Title: Homo sapiens SEMA3F (Semaphorin-3F) [Q13275]

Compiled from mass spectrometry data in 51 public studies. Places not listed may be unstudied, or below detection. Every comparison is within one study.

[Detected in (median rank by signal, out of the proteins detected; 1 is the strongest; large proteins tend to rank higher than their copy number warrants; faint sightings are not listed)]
  lens capsule; rank 120 of 680 (2 studies, 110 to 140)
  vitreous humor; rank 240 of 590 (2 studies, 190 to 280)
  aqueous humor; rank 430 of 780 (5 studies, 360 to 510)
  cerebrospinal fluid; rank 480 of 920 (4 studies, 69 to 660)
  semen; rank 430 of 720 (1 study)
  anterior lens capsule; rank 1200 of 5500 (1 study)
  sperm; rank 2200 of 4500 (4 studies, 1100 to 3400)
  bronchial epithelial cells (Homo sapiens with Severe acute respiratory syndrome coronavirus 2); rank 2700 of 5400 (1 study)
  A549 cells (Homo sapiens with Influenza B virus); rank 2700 of 5300 (1 study)
  bronchial epithelial cells; rank 2800 of 5500 (1 study)
  D283 Med cells; rank 3900 of 9600 (1 study)
  hESC-derived organoids; rank 3400 of 7200 (1 study)
  bronchial epithelial cells (Homo sapiens with Severe acute respiratory syndrome-related coronavirus); rank 3400 of 5400 (1 study)
  cerebral organoids; rank 3600 of 6100 (1 study)
  keratinocytes; rank 3400 of 4900 (1 study)
  N/TERT-1 keratinocytes; rank 4100 of 6900 (1 study)
  head and neck squamous cell carcinoma tumor; rank 5200 of 9200 (1 study)
  BT-549 cells; rank 4900 of 7500 (1 study)
  PC-3 cells; rank 5800 of 9000 (1 study)
  aortic endothelial cells; rank 5800 of 8600 (1 study)
  brain endothelial cells; rank 5900 of 8500 (1 study)
  Merkel cell carcinoma xenograft tumor (Homo sapiens with Mus musculus); rank 6900 of 11000 (1 study)
  iPSC-derived cardiomyocytes; rank 7400 of 11000 (1 study)

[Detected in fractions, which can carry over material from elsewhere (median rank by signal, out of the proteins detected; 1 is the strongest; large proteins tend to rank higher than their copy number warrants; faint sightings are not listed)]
  HBEC34-KT cells, culture medium; rank 220 of 5000 (1 study)
  NB-19 cells, culture medium; rank 96 of 750 (1 study)
  keratinocytes, culture medium; rank 180 of 1200 (1 study)
  MDA-MB-468 cells, culture medium; rank 280 of 2400 (1 study)
  Kelly cells, culture medium; rank 200 of 690 (1 study)
  MCF7 cells, extracellular vesicles; rank 410 of 2600 (1 study)
  colorectal cancer organoids, culture medium; rank 550 of 3700 (1 study)
  nasal epithelial cells, mucus; rank 860 of 4000 (1 study)
  bronchial epithelial cells, mucus; rank 1000 of 4000 (1 study)

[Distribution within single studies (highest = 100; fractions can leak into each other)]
  SK-BR-3 cells 100, HCC1954 cells 44, HCC70 cells 43, MCF7 cells 38, down to HCC1937 cells 15
  T47D cells 100, MCF7 cells 60, HCC1419 cells 59, CAL-51 cells 49, down to SUM149PT cells 19

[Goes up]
  primary normal human bronchial epithelial cells (NHBE) grown in culture | DZNep vs vehicle, SARS-CoV infected | 1.7x (n=6)
  secreted proteins in conditioned medium of cultured human cells | STM METTL3 inhibitor vs DMSO | 1.5x (n=4)
  serum-free conditioned medium (secretome) of human DLD1 colorectal cancer cells | TXNIP knockout vs non-targeting control | 2x (n=3)
  embryoid bodies differentiated from human H9 embryonic stem cells vs human H9 embryonic stem cells | embryoid body differentiation vs undifferentiated stem cells | 1.4x (n=3)
  human HMC3 microglial cells | narciclasine (24 h) vs DMSO | 5.6x (n=3)
  human HMC3 microglial cells | Torin2 (24 h) vs DMSO | 6x (n=3)
  human HT-1080 fibrosarcoma cells | RSL3 vs vehicle (DMSO) | 1.3x (n=3)
  early-stage non-small cell lung cancer tumours | squamous cell carcinoma vs adenocarcinoma | 1.8x (n=32)
  human SW1222 colorectal cancer cells | acidic pH 6.4 vs pH 7.4, both in hypoxia | 2.3x (n=3)
  intact dorsal forebrain-enriched telencephalic organoids grown from human H9 embryonic stem cells | day 90 vs day 60 | 1.6x (n=3)

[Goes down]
  proliferative early-passage human IMR90 lung fibroblasts | DMAG-17 (3 days) vs untreated | 1.6x (n=3)
  human KOLF2.1J iPSCs differentiated into neurons in culture | day 10 of neuronal differentiation vs undifferentiated iPSCs | 1.6x (n=5)
  conditioned culture medium of human Man-13 embryonic stem cells | E6 medium (no FGF2 or TGFβ, 48 h) vs E8 medium | 2.2x (n=4)
  human PANC-1 pancreatic carcinoma cells | vvDD-IL15 vaccinia virus infection vs mock | 1.5x (n=4)
  human PANC-1 pancreatic carcinoma cells | vvDD-IL2 vaccinia virus infection vs mock | 1.6x (n=4)
  human induced pluripotent stem cell-derived retinal pigment epithelium monolayers | 12 h after enzymatic dissociation vs undissociated monolayer | 2.8x (n=3)
  human induced pluripotent stem cell-derived retinal pigment epithelium monolayers | 48 h after enzymatic dissociation vs undissociated monolayer | 2x (n=3)

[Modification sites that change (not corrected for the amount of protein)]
  Y219 phosphorylation (Q13275): human RPE1 epithelial cells | DYRK1B-SFB overexpression (doxycycline, 36 h) vs DYRK1B control line | 1.3x higher (n=2)